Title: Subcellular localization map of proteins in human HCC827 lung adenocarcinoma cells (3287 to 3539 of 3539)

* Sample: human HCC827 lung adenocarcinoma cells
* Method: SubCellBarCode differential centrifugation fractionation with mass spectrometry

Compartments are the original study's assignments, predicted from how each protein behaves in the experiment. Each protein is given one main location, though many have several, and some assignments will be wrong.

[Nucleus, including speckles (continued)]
gene,protein_id,name,note
KIF22,Q14807,Kinesin-like protein KIF22,
L3MBTL2,Q969R5,Lethal(3)malignant brain tumor-like protein 2,
LCOR,Q96JN0,Ligand-dependent corepressor,
LCORL,Q8N3X6,Ligand-dependent nuclear receptor corepressor-like protein,
LEMD2,Q8NC56,LEM domain-containing protein 2,
LMNA,P02545,Prelamin-A/C,
LRIF1,Q5T3J3,Ligand-dependent nuclear receptor-interacting factor 1,
LRWD1,Q9UFC0,Leucine-rich repeat and WD repeat-containing protein 1,
MAU2,Q9Y6X3,MAU2 chromatid cohesion factor homolog,
MBD2,Q9UBB5,Methyl-CpG-binding domain protein 2,
MCM3AP,O60318,Germinal-center associated nuclear protein,
MDC1,Q14676,Mediator of DNA damage checkpoint protein 1,
MDN1,Q9NU22,Midasin,
MEAF6,Q9HAF1,Chromatin modification-related protein MEAF6,
MGA,Q8IWI9,MAX gene-associated protein,
MLLT6,P55198,Protein AF-17,
MTA1,Q13330,Metastasis-associated protein MTA1,
MTA3,Q9BTC8,Metastasis-associated protein MTA3,
MYC,P01106,Myc proto-oncogene protein,
N4BP2L2,Q92802,NEDD4-binding protein 2-like 2,
NAIF1,Q69YI7,Nuclear apoptosis-inducing factor 1,
NCOA5,Q9HCD5,Nuclear receptor coactivator 5,
NFIL3,Q16649,Nuclear factor interleukin-3-regulated protein,
NFKBIL1,Q9UBC1,NF-kappa-B inhibitor-like protein 1,
NFRKB,Q6P4R8,Nuclear factor related to kappa-B-binding protein,
NIPBL,Q6KC79,Nipped-B-like protein,
NKTR,P30414,NK-tumor recognition protein,UniProt gives cell membrane
NR2C2,P49116,Nuclear receptor subfamily 2 group C member 2,
NSMCE4A,Q9NXX6,Non-structural maintenance of chromosomes element 4 homolog A,
NTHL1,P78549,Endonuclease III-like protein 1,
NUP153,P49790,Nuclear pore complex protein Nup153,
NUP43,Q8NFH3,Nucleoporin Nup43,
NUP50,Q9UKX7,Nuclear pore complex protein Nup50,
NXF1,Q9UBU9,Nuclear RNA export factor 1,
NXT1,Q9UKK6,NTF2-related export protein 1,
ORC2,Q13416,Origin recognition complex subunit 2,
ORC3,Q9UBD5,Origin recognition complex subunit 3,
ORC4,O43929,Origin recognition complex subunit 4,
ORC5,O43913,Origin recognition complex subunit 5,
PARN,O95453,Poly(A)-specific ribonuclease PARN,
PAXBP1,Q9Y5B6,PAX3- and PAX7-binding protein 1,
PCGF1,Q9BSM1,Polycomb group RING finger protein 1,
PDS5B,Q9NTI5,Sister chromatid cohesion protein PDS5 homolog B,
PHF20L1,A8MW92,PHD finger protein 20-like protein 1,
PHF3,Q92576,PHD finger protein 3,
PHF5A,Q7RTV0,PHD finger-like domain-containing protein 5A,
PHRF1,Q9P1Y6,PHD and RING finger domain-containing protein 1,
PITX2,Q99697,Pituitary homeobox 2,
PML,P29590,Protein PML,
POGZ,Q7Z3K3,Pogo transposable element with ZNF domain,
POLR2A,P24928,DNA-directed RNA polymerase II subunit RPB1,
POLR2E,P19388,"DNA-directed RNA polymerases I, II, and III subunit RPABC1",
POLR2G,P62487,DNA-directed RNA polymerase II subunit RPB7,
PPIG,Q13427,Peptidyl-prolyl cis-trans isomerase G,
PRR14,Q9BWN1,Proline-rich protein 14,
PSIP1,O75475,PC4 and SFRS1-interacting protein,
RAD21,O60216,Double-strand-break repair protein rad21 homolog,
RAE1,P78406,mRNA export factor RAE1,
RANBP2,P49792,E3 SUMO-protein ligase RanBP2,
RBFOX2,O43251,RNA binding protein fox-1 homolog 2,
RBM12B,Q8IXT5,RNA-binding protein 12B,
RBM15,Q96T37,RNA-binding protein 15,
RBM15B,Q8NDT2,Putative RNA-binding protein 15B,
RBM17,Q96I25,Splicing factor 45,
RBM6,P78332,RNA-binding protein 6,
RCC1,P18754,Regulator of chromosome condensation,
RIF1,Q5UIP0,Telomere-associated protein RIF1,
RNF168,Q8IYW5,E3 ubiquitin-protein ligase RNF168,
RNF169,Q8NCN4,E3 ubiquitin-protein ligase RNF169,
SAMD1,Q6SPF0,Sterile alpha motif domain-containing protein 1,
SEH1L,Q96EE3,Nucleoporin SEH1,
SENP1,Q9P0U3,Sentrin-specific protease 1,
SENP2,Q9HC62,Sentrin-specific protease 2,
SETD2,Q9BYW2,Histone-lysine N-methyltransferase SETD2,
SETD5,Q9C0A6,Histone-lysine N-methyltransferase SETD5,
SF3A1,Q15459,Splicing factor 3A subunit 1,
SF3A2,Q15428,Splicing factor 3A subunit 2,
SF3A3,Q12874,Splicing factor 3A subunit 3,
SF3B1,O75533,Splicing factor 3B subunit 1,
SF3B2,Q13435,Splicing factor 3B subunit 2,
SF3B4,Q15427,Splicing factor 3B subunit 4,
SLU7,O95391,Pre-mRNA-splicing factor SLU7,
SMARCA4,P51532,SWI/SNF-related matrix-associated actin-dependent regulator of chromatin subfamily A member 4,
SMARCD1,Q96GM5,SWI/SNF-related matrix-associated actin-dependent regulator of chromatin subfamily D member 1,
SMARCD2,Q92925,SWI/SNF-related matrix-associated actin-dependent regulator of chromatin subfamily D member 2,
SMC1A,Q14683,Structural maintenance of chromosomes protein 1A,
SMC3,Q9UQE7,Structural maintenance of chromosomes protein 3,
SMC6,Q96SB8,Structural maintenance of chromosomes protein 6,
SNRNP70,P08621,U1 small nuclear ribonucleoprotein 70 kDa,
SNRPA1,P09661,U2 small nuclear ribonucleoprotein A',
SNRPD3,P62318,Small nuclear ribonucleoprotein Sm D3,
SNW1,Q13573,SNW domain-containing protein 1,
SPIN4,Q56A73,Spindlin-4,
SRCAP,Q6ZRS2,Helicase SRCAP,
STAG1,Q8WVM7,Cohesin subunit SA-1,
STAG2,Q8N3U4,Cohesin subunit SA-2,
SUPT6H,Q7KZ85,Transcription elongation factor SPT6,
SYMPK,Q92797,Symplekin,
TAF15,Q92804,TATA-binding protein-associated factor 2N,
TARDBP,Q13148,TAR DNA-binding protein 43,
TBP,P20226,TATA-box-binding protein,
TCF20,Q9UGU0,Transcription factor 20,
TFAP2A,P05549,Transcription factor AP-2-alpha,
TFAP4,Q01664,Transcription factor AP-4,
TFIP11,Q9UBB9,Tuftelin-interacting protein 11,
TRAIP,Q9BWF2,E3 ubiquitin-protein ligase TRAIP,
TRIM27,P14373,Zinc finger protein RFP,
TTC14,Q96N46,Tetratricopeptide repeat protein 14,
U2SURP,O15042,U2 snRNP-associated SURP motif-containing protein,
UBTF,P17480,Nucleolar transcription factor 1,
USF1,P22415,Upstream stimulatory factor 1,
VPS72,Q15906,Vacuolar protein sorting-associated protein 72 homolog,
WIZ,O95785,Protein Wiz,
WTAP,Q15007,Pre-mRNA-splicing regulator WTAP,
YEATS4,O95619,YEATS domain-containing protein 4,
YLPM1,P49750,YLP motif-containing protein 1,
ZBED4,O75132,Zinc finger BED domain-containing protein 4,
ZBTB2,Q8N680,Zinc finger and BTB domain-containing protein 2,
ZBTB20,Q9HC78,Zinc finger and BTB domain-containing protein 20,
ZBTB33,Q86T24,Transcriptional regulator Kaiso,
ZBTB40,Q9NUA8,Zinc finger and BTB domain-containing protein 40,
ZBTB44,Q8NCP5,Zinc finger and BTB domain-containing protein 44,
ZC3H13,Q5T200,Zinc finger CCCH domain-containing protein 13,
ZC3H18,Q86VM9,Zinc finger CCCH domain-containing protein 18,
ZCCHC10,Q8TBK6,Zinc finger CCHC domain-containing protein 10,
ZFHX4,Q86UP3,Zinc finger homeobox protein 4,
ZMYND8,Q9ULU4,MYND-type zinc finger-containing chromatin reader ZMYND8,
ZNF106,Q9H2Y7,Zinc finger protein 106,
ZNF148,Q9UQR1,Zinc finger protein 148,
ZNF280D,Q6N043,Zinc finger protein 280D,
ZNF292,O60281,Zinc finger protein 292,
ZNF319,Q9P2F9,Zinc finger protein 319,
ZNF444,Q8N0Y2,Zinc finger protein 444,
ZNF532,Q9HCE3,Zinc finger protein 532,
ZNF581,Q9P0T4,Zinc finger protein 581,
ZNF638,Q14966,Zinc finger protein 638,
ZNF644,Q9H582,Zinc finger protein 644,
ZNHIT1,O43257,Zinc finger HIT domain-containing protein 1,

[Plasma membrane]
symbol,accession,name,note
ABCC1,P33527,Multidrug resistance-associated protein 1,
ABCC4,O15439,ATP-binding cassette sub-family C member 4,
ABCC5,O15440,ATP-binding cassette sub-family C member 5,
ADAM10,O14672,Disintegrin and metalloproteinase domain-containing protein 10,
ADAM17,P78536,Disintegrin and metalloproteinase domain-containing protein 17,
ADCY9,O60503,Adenylate cyclase type 9,
AKAP5,P24588,A-kinase anchor protein 5,
ALCAM,Q13740,CD166 antigen,
ALG14,Q96F25,UDP-N-acetylglucosamine transferase subunit ALG14,UniProt gives endoplasmic reticulum
ARVCF,O00192,Splicing regulator ARVCF,
ATP1A1,P05023,Sodium/potassium-transporting ATPase subunit alpha-1,
ATP1A2,P50993,Sodium/potassium-transporting ATPase subunit alpha-2,
ATP1A3,P13637,Sodium/potassium-transporting ATPase subunit alpha-3,
ATP1B1,P05026,Sodium/potassium-transporting ATPase subunit beta-1,
ATP1B3,P54709,Sodium/potassium-transporting ATPase subunit beta-3,
ATP2B1,P20020,Plasma membrane calcium-transporting ATPase 1,
ATP8B2,P98198,Phospholipid-transporting ATPase ID,
BSG,P35613,Basigin,
C1orf159,Q96HA4,Uncharacterized protein C1orf159,
CADM1,Q9BY67,Cell adhesion molecule 1,
CAPN5,O15484,Calpain-5,
CASK,O14936,Peripheral plasma membrane protein CASK,
CAV1,Q03135,Caveolin-1,
CD276,Q5ZPR3,CD276 antigen,
CD44,P16070,CD44 antigen,
CD46,P15529,Membrane cofactor protein,UniProt gives cytoplasmic vesicle and secretory vesicle
CDH1,P12830,Cadherin-1,
CLMN,Q96JQ2,Calmin,
CMTM4,Q8IZR5,CKLF-like MARVEL transmembrane domain-containing protein 4,
CMTM6,Q9NX76,CKLF-like MARVEL transmembrane domain-containing protein 6,
CNNM3,Q8NE01,Metal transporter CNNM3,
CNNM4,Q6P4Q7,Metal transporter CNNM4,
CTNNA1,P35221,Catenin alpha-1,
CTNNA2,P26232,Catenin alpha-2,
CTNNB1,P35222,Catenin beta-1,
CXADR,P78310,Coxsackievirus and adenovirus receptor,
DAAM1,Q9Y4D1,Disheveled-associated activator of morphogenesis 1,UniProt gives cytoplasm and cytoskeleton
DCAKD,Q8WVC6,Dephospho-CoA kinase domain-containing protein,
DSG2,Q14126,Desmoglein-2,
EFNB3,Q15768,Ephrin-B3,
ENPP1,P22413,Ectonucleotide pyrophosphatase/phosphodiesterase family member 1,
EPHA2,P29317,Ephrin type-A receptor 2,
EPHB4,P54760,Ephrin type-B receptor 4,
F11R,Q9Y624,Junctional adhesion molecule A,
FARP1,Q9Y4F1,"FERM, ARHGEF and pleckstrin domain-containing protein 1",
FAS,P25445,Tumor necrosis factor receptor superfamily member 6,
FLVCR1,Q9Y5Y0,Choline/ethanolamine transporter FLVCR1,
FMNL2,Q96PY5,Formin-like protein 2,UniProt gives cytoplasm
FZD6,O60353,Frizzled-6,
GNA13,Q14344,Guanine nucleotide-binding protein subunit alpha-13,
GNAZ,P19086,Guanine nucleotide-binding protein G(z) subunit alpha,
GNB2,P62879,Guanine nucleotide-binding protein G(I)/G(S)/G(T) subunit beta-2,
IGSF3,O75054,Immunoglobulin superfamily member 3,
INPP5A,Q14642,Inositol polyphosphate-5-phosphatase A,
INSR,P06213,Insulin receptor,
ITGA1,P56199,Integrin alpha-1,
ITGA2,P17301,Integrin alpha-2,
ITGA5,P08648,Integrin alpha-5,
ITGB1,P05556,Integrin beta-1,
JUP,P14923,Junction plakoglobin,
KIDINS220,Q9ULH0,Kinase D-interacting substrate of 220 kDa,
KITLG,P21583,Kit ligand,
KLRG2,A4D1S0,Killer cell lectin-like receptor subfamily G member 2,
LBR,Q14739,Delta(14)-sterol reductase LBR,UniProt gives nucleus and endoplasmic reticulum
LRRC8A,Q8IWT6,Volume-regulated anion channel subunit LRRC8A,
LRRC8B,Q6P9F7,Volume-regulated anion channel subunit LRRC8B,
LRRC8C,Q8TDW0,Volume-regulated anion channel subunit LRRC8C,
LRRC8E,Q6NSJ5,Volume-regulated anion channel subunit LRRC8E,
MCAM,P43121,Cell surface glycoprotein MUC18,
MERTK,Q12866,Tyrosine-protein kinase Mer,
MFSD10,Q14728,Major facilitator superfamily domain-containing protein 10,
MOSPD1,Q9UJG1,Motile sperm domain-containing protein 1,UniProt gives endoplasmic reticulum and Golgi
NDC1,Q9BTX1,Nucleoporin NDC1,UniProt gives nucleus and nuclear pore complex
NFATC1,O95644,"Nuclear factor of activated T-cells, cytoplasmic 1",UniProt gives cytoplasm and nucleus
NPTN,Q9Y639,Neuroplastin,
OCLN,Q16625,Occludin,
ORAI1,Q96D31,Calcium release-activated calcium channel protein 1,
PALM,O75781,Paralemmin-1,
PANX1,Q96RD7,Pannexin-1,
PIEZO1,Q92508,Piezo-type mechanosensitive ion channel component 1,
PLXNB2,O15031,Plexin-B2,
PTK7,Q13308,Inactive tyrosine-protein kinase 7,
PTPRA,P18433,Receptor-type tyrosine-protein phosphatase alpha,
RALA,P11233,Ras-related protein Ral-A,
RAP2C,Q9Y3L5,Ras-related protein Rap-2c,UniProt gives cytoplasm and recycling endosome membrane
RHBDF2,Q6PJF5,Inactive rhomboid protein 2,
RHOF,Q9HBH0,Rho-related GTP-binding protein RhoF,
SDC1,P18827,Syndecan-1,
SEMA4D,Q92854,Semaphorin-4D,
SH3BP4,Q9P0V3,SH3 domain-binding protein 4,
SLC12A2,P55011,Solute carrier family 12 member 2,
SLC12A7,Q9Y666,Solute carrier family 12 member 7,
SLC16A1,P53985,Monocarboxylate transporter 1,
SLC16A3,O15427,Monocarboxylate transporter 4,
SLC19A1,P41440,Reduced folate transporter,
SLC1A5,Q15758,Neutral amino acid transporter B(0),
SLC26A2,P50443,Sulfate transporter,
SLC29A1,Q99808,Equilibrative nucleoside transporter 1,
SLC39A10,Q9ULF5,Zinc transporter ZIP10,
SLC39A6,Q13433,Zinc transporter ZIP6,
SLC3A2,P08195,Amino acid transporter heavy chain SLC3A2,
SLC43A2,Q8N370,Large neutral amino acids transporter small subunit 4,
SLC4A7,Q9Y6M7,Sodium bicarbonate cotransporter 3,
SLC6A8,P48029,Sodium- and chloride-dependent creatine transporter 1,
SLC6A9,P48067,Sodium- and chloride-dependent glycine transporter 1,
SLC7A11,Q9UPY5,Cystine/glutamate transporter,
SLC7A5,Q01650,Large neutral amino acids transporter small subunit 1,
STX4,Q12846,Syntaxin-4,
STXBP3,O00186,Syntaxin-binding protein 3,
TMEM51,Q9NW97,Transmembrane protein 51,
TNFRSF10B,O14763,Tumor necrosis factor receptor superfamily member 10B,
TRPM7,Q96QT4,Transient receptor potential cation channel subfamily M member 7,
VRK2,Q86Y07,Serine/threonine-protein kinase VRK2,UniProt gives cytoplasm and endoplasmic reticulum
XPR1,Q9UBH6,Solute carrier family 53 member 1,
ZDHHC5,Q9C0B5,Palmitoyltransferase ZDHHC5,